# Caenorhabditis elegans pat-10, Paralysed Arrest at Two-fold

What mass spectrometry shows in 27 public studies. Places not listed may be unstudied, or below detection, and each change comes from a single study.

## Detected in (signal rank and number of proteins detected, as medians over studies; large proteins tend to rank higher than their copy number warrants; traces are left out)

  whole body; rank 310 of 4900 (6 studies, 220 to 1200)
  whole organism; rank 330 of 4100 (6 studies, 150 to 500)
  whole animal; rank 360 of 4300 (5 studies, 13 to 1200)
  adult worm; rank 280 of 2100 (1 study)
  whole worm; rank 260 of 1400 (1 study)
  dauer larva; rank 460 of 3100 (1 study)
  L4 larva; rank 360 of 1700 (1 study)
  young adult; rank 310 of 1100 (3 studies, 85 to 680)
  larva; rank 810 of 3300 (1 study)
  gonad; rank 1800 of 2500 (1 study)

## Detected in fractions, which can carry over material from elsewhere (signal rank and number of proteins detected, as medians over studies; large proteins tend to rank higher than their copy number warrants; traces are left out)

  whole-animal lysate, soluble fraction; rank 460 of 4000 (1 study)

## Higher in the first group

  single whole adult Caenorhabditis elegans worms; adult day 5 vs adult day 1: 1.5x (n=11)
  whole adult C. elegans worms; daf-2(e1370) vs wild type, both at day 15 of adulthood: 1.8x (n=4)

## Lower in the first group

  single whole adult Caenorhabditis elegans worms; adult day 10 vs adult day 1: 2.8x (n=10)
  single whole adult Caenorhabditis elegans worms; adult day 10 vs adult day 5: 4.5x (n=10)
  whole daf-2(e1370) mutant Caenorhabditis elegans larvae; L3 larvae (exiting dauer) vs dauer larvae: 2.4x (n=3)
  whole adult C. elegans worms; day 15 vs day 1 of adulthood, wild type: 1.5x (n=4)

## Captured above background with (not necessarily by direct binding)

  GFP-Trap pull-downs from Caenorhabditis elegans; GCN-1 pull-down vs N2 control: 2.2x (n=3)